# Equus caballus XP_014591083.1, serine peptidase inhibitor clade A (alpha-1 antiproteinase, antitrypsin) member 14 isoform X1

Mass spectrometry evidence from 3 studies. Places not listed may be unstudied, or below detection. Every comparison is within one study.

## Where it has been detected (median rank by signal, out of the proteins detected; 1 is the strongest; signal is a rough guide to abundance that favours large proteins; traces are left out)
conceptus [no. 170 of 730 (1 study)]

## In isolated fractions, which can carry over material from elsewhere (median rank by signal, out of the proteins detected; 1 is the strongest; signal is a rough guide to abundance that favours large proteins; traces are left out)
uterine fluid, extracellular vesicles [no. 47 of 520 (2 studies, 14 to 80)]

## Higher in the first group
extracellular vesicles isolated from uterine lavage fluid of mares | cyclic day 13 vs cyclic day 10 after ovulation | 6.1x (n=4)